## TCHP, Trichoplein keratin filament-binding protein in Homo sapiens

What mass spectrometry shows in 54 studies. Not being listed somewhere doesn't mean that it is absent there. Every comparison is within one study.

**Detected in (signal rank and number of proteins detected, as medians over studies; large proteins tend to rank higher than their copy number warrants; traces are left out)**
• decidua: no. 320 of 1900 (1 study)
• Kasumi-1 cells: no. 930 of 3000 (1 study)
• blastocyst: no. 1800 of 5800 (1 study)
• lentoid bodies: no. 2400 of 8700 (1 study)
• heart left ventricle: no. 1400 of 2500 (1 study)
• nasal epithelium ALI culture (Homo sapiens with Severe acute respiratory syndrome coronavirus 2): no. 2400 of 4300 (1 study)
• nasal epithelium ALI culture: no. 2500 of 4300 (1 study)
• HCT116 cells: no. 4200 of 9700 (2 studies, 3000 to 5500)
• 1321N1 cells: no. 4600 of 11000 (1 study)
• MD55A3 cells: no. 4000 of 7700 (1 study)
• U937 cells: no. 3100 of 4700 (2 studies, 2100 to 4200)
• Huh7 cells: no. 4400 of 9200 (2 studies, 3800 to 5100)
• MDA-MB-231 cells: no. 4100 of 7700 (3 studies, 3700 to 6200)
• GAMG cells: no. 3900 of 6600 (1 study)
• HEK293 cells: no. 4700 of 9000 (2 studies, 4400 to 4900)
• K562 cells: no. 4500 of 7500 (2 studies, 4200 to 4800)
• U1 cells (Homo sapiens with Human immunodeficiency virus 1): no. 4400 of 6400 (1 study)
• NALM-6 cells: no. 4900 of 8100 (1 study)
• 2-cell embryo: no. 4200 of 6100 (1 study)
• HFFF-TERT fibroblasts (Homo sapiens with human cytomegalovirus): no. 4700 of 7300 (1 study)
• U2OS cells: no. 4400 of 6400 (1 study)
• HEK293T cells: no. 4700 of 7100 (3 studies, 3400 to 4700)
• SW480 cells: no. 5100 of 8500 (1 study)
• 293T cells (Homo sapiens with Severe acute respiratory syndrome coronavirus 2): no. 4900 of 7600 (1 study)
• 293T cells: no. 5000 of 7600 (1 study)
• lymphoma cell lines: no. 5500 of 9100 (1 study)
• NCI-H929 cells: no. 5400 of 8500 (1 study)
• Huh7 cells (Homo sapiens with Severe acute respiratory syndrome coronavirus 2): no. 5100 of 7600 (1 study)
• MDA-MB-468 cells: no. 6100 of 11000 (1 study)
• LM2 cells: no. 5000 of 7400 (1 study)
• T-ALL cells: no. 5200 of 7500 (1 study)
• urothelial cells (Homo sapiens with BK polyomavirus): no. 5200 of 7500 (1 study)
• SH-SY5Y cells: no. 5800 of 9400 (1 study)
• D283 Med cells: no. 6000 of 9600 (1 study)
• SK-MEL-28 cells: no. 7100 of 11000 (1 study)

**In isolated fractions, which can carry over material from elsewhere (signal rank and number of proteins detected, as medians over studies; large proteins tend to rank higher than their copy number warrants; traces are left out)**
• KE-37 cells, centrosomes: no. 280 of 3000 (1 study)

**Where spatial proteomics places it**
• cytosol: NCI-H727 cells
• centrosome: HEK293 cells

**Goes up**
• FBL knockdown vs scrambled control, 48 h [cultured human cells]: 1.4-fold (n=3)
• FBL knockdown vs scrambled control, 96 h [cultured human cells]: 1.4-fold (n=3)
• BRG1 knockout after 8 months vs early time point [human HCT116 colorectal cancer cells]: 1.6-fold (n=2)
• MG132 vs DMSO in complete medium [human HEK293T cells]: 1.7-fold (n=4)
• MG132 (from 2 h after infection) vs no MG132, in vaccinia virus infection at 12 h [human HFFF-TERT fibroblasts]: 3-fold (n=3)
• 15 h (M/early G1) vs 0 h after release from palbociclib arrest [human hTERT-RPE-1 cells synchronised with palbociclib]: 1.4-fold (n=2)
• 3 nM carfilzomib (16 h) vs DMSO [human OPM2 multiple myeloma cells]: 1.4-fold (n=3)

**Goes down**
• 6 Gy irradiation (48 h) vs untreated, in PBRM1 knockout cells [human 1BR3-hTERT immortalized fibroblasts]: 1.9-fold (n=2)
• vemurafenib (24 h) vs untreated [human A375 melanoma cells]: 1.8-fold (n=3)
• A. baumannii outer membrane vesicles (100 μg/ml, 3 h) vs PBS [human A549 lung epithelial cells]: 1.9-fold (n=5)
• EBV infection (4 days) vs uninfected [primary B cells isolated from human peripheral blood and cultured]: 2.2-fold (n=3)
• EBV infection (7 days) vs uninfected [primary B cells isolated from human peripheral blood and cultured]: 2-fold (n=3)
• EBV infection (14 days) vs uninfected [primary B cells isolated from human peripheral blood and cultured]: 1.8-fold (n=3)
• EBV infection (28 days) vs uninfected [primary B cells isolated from human peripheral blood and cultured]: 2-fold (n=3)
• WEHI-092 (10 µM, 6 h) vs DMSO [human DLD-1 colorectal cancer cells]: 1.8-fold (n=5)
• WEHI-092 (6 h) vs DMSO [human DLD-1 colorectal adenocarcinoma cells]: 1.8-fold (n=5)
• vaccinia virus 6 h vs 18 h mock [human HFFF-TERT fibroblasts]: 1.8-fold (n=3)
• vaccinia virus 8 h vs 18 h mock [human HFFF-TERT fibroblasts]: 2.1-fold (n=3)
• vaccinia virus 12 h vs 18 h mock [human HFFF-TERT fibroblasts]: 2.3-fold (n=3)
• vaccinia virus 18 h vs 18 h mock [human HFFF-TERT fibroblasts]: 2.4-fold (n=3)
• vaccinia virus vs mock, both with AraC for 6 h [human HFFF-TERT fibroblasts]: 1.7-fold (n=3)
• differentiation day 2 (48 h) vs proliferating myoblasts (day -1) [immortalized human KM155C25 skeletal muscle satellite cells]: 1.3-fold (n=3)
• differentiation day 3 (72 h) vs proliferating myoblasts (day -1) [immortalized human KM155C25 skeletal muscle satellite cells]: 1.5-fold (n=3)
• differentiation day 4 (96 h) vs proliferating myoblasts (day -1) [immortalized human KM155C25 skeletal muscle satellite cells]: 1.4-fold (n=3)
• IFNγ (250 U/ml, 48 h) vs untreated [human MD55A3 melanoma cells]: quantified only in Untreated (n=2)
• palbociclib (7 days) vs DMSO, in serum-containing medium [human MDA-MB-231 breast cancer cells]: 2.3-fold (n=2)
• palbociclib (7 days) vs DMSO, serum-free medium for the last 24 h [human MDA-MB-231 breast cancer cells]: 2.1-fold (n=3)
• WEHI-092 (10 µM, 24 h) vs DMSO [human MDA-MB-231 breast cancer cells]: 2.3-fold (n=5)
• WEHI-092 (6 h) vs DMSO [human MDA-MB-231 breast cancer cells]: 2.2-fold (n=5)
• WEHI-092 (24 h) vs DMSO [human MDA-MB-231 breast cancer cells]: 2.3-fold (n=5)
• IFN-γ (24 h) vs no IFN-γ, both with negative control siRNA [human NCI-H1944 lung adenocarcinoma cells]: 1.4-fold (n=3)
• IFN-γ (48 h) vs no IFN-γ, both with negative control siRNA [human NCI-H1944 lung adenocarcinoma cells]: 1.4-fold (n=3)
• compound T (48 h) vs DMSO [human PC3 cells]: 1.7-fold (n=3)
• CTCF degradation by IAA (48 h) vs untreated [human SEM B-cell acute lymphoblastic leukemia cells carrying an auxin-inducible degron on CTCF]: 1.3-fold (n=3)
• hypoxia vs normoxia, both at pH 6.4 [human SW1222 colorectal cancer cells]: 2.6-fold (n=3)
• prostratin vs untreated [human U937 promonocytic cells]: 1.4-fold (n=3)
• DON plus prostratin vs untreated [human U937 promonocytic cells]: 1.5-fold (n=3)

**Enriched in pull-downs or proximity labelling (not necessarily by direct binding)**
• RHBDL4 Dap trap vs catalytically dead Ala RHBDL4 [RHBDL4 substrate-trap pull-downs from human cells]: quantified only in Dap trap (n=3)
• BirA*-FLAG-HDLBP induced (doxycycline) vs uninduced, both with biotin [streptavidin pull-downs of biotinylated proteins from human HEK293 Flp-In T-REx cells carrying BirA*-FLAG-HDLBP]: quantified only in HDLBP BioID (n=2)
• BioID-Myc-EYA4 pull-down vs BioID-Myc alone [streptavidin pull-downs of biotinylated proteins from human HEK293T cells expressing BioID-Myc constructs]: 4.6-fold (n=4)
• MX2-TurboID fusion vs TurboID released from MX2 (T2A control), no interferon [streptavidin pull-downs of biotinylated proteins from human U87-MG cells expressing doxycycline-induced MX2 constructs with TurboID]: 5.1-fold (n=4)
• MX2-TurboID fusion vs TurboID released from MX2 (T2A control), both infected with HSV-1 [streptavidin pull-downs of biotinylated proteins from human U87-MG cells expressing doxycycline-induced MX2 constructs with TurboID]: 4.9-fold (n=4)

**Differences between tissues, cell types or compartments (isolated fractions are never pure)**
• 100,000 g pellet vs 10,000 g pellet [extracellular vesicles from conditioned medium of human Jurkat cells]: 4.5-fold lower (n=3)

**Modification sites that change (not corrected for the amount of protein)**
• S469 phosphorylation (Q9BT92): 10% serum (10 min) vs untreated [human ML-1 cells]: 9-fold lower (n=4)